CELE_ZC247.1 (63 kDa sperm flagellar membrane protein), Caenorhabditis elegans

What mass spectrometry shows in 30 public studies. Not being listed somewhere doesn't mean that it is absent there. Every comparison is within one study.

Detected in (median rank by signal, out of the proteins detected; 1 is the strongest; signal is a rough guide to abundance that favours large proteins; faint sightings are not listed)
* dauer larva | no. 190 of 3100 (1 study)
* whole body | no. 260 of 3300 (8 studies, middle half 180 to 420)
* L4 larva | no. 200 of 1700 (1 study)
* whole organism | no. 340 of 3800 (7 studies, 61 to 1000)
* larva | no. 380 of 3300 (1 study)
* whole animal | no. 560 of 4700 (4 studies, 210 to 1400)
* adult worm | no. 670 of 2100 (1 study)
* whole worm | no. 600 of 1400 (1 study)
* young adult | no. 1200 of 4900 (3 studies, 500 to 2600)
* embryo | no. 1000 of 1900 (1 study)
* gonad | no. 1300 of 2500 (1 study)

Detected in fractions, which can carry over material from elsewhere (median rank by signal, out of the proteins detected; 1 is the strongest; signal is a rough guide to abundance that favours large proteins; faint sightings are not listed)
* whole-animal lysate, soluble fraction | no. 240 of 4000 (1 study)
* larva, soluble fraction | no. 160 of 790 (1 study)
* whole animal, polysomes | no. 400 of 2900 (1 study)
* whole animal, insoluble fraction | no. 1000 of 3900 (1 study)

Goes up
* adult day 10 vs adult day 1, in single whole adult Caenorhabditis elegans worms: 2.4x (n=10)
* adult day 5 vs adult day 1, in single whole adult Caenorhabditis elegans worms: 2.4x (n=11)
* day 5 vs day 1 of adulthood, wild type, in whole adult C. elegans worms: 1.8x (n=4)
* adult day 12 vs adult day 2, both control RNAi, in whole adult Caenorhabditis elegans worms fed E. coli HT115: 1.8x (n=5)
* rpn-6 RNAi vs empty vector RNAi, in whole day 5 adult Caenorhabditis elegans worms: 4.4x (n=3)

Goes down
* L3 larvae (exiting dauer) vs dauer larvae, in whole daf-2(e1370) mutant Caenorhabditis elegans larvae: 2.3x (n=3)
* day 6 vs day 0, wild type, in insoluble protein aggregates from Caenorhabditis elegans: 1.8x (n=3)
* added Sip1 vs no added chaperone, in insoluble fraction of lysate from non-synchronized hsp-17 deletion Caenorhabditis elegans heated at 37 °C: 1.8x (n=4)

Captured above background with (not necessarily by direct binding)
* Sip1 pull-down vs pre-immune serum control, at 20 °C, in antiserum co-immunoprecipitations from lysate of mixed-stage Caenorhabditis elegans worms: 2.7x (n=3)
* Hsp16.2 pull-down vs pre-immune serum control, at 20 °C, in antiserum co-immunoprecipitations from lysate of mixed-stage Caenorhabditis elegans worms: 3.7x (n=3)
* Hsp16.2 pull-down vs pre-immune serum control, at 37 °C, in antiserum co-immunoprecipitations from lysate of mixed-stage Caenorhabditis elegans worms: 3.9x (n=3)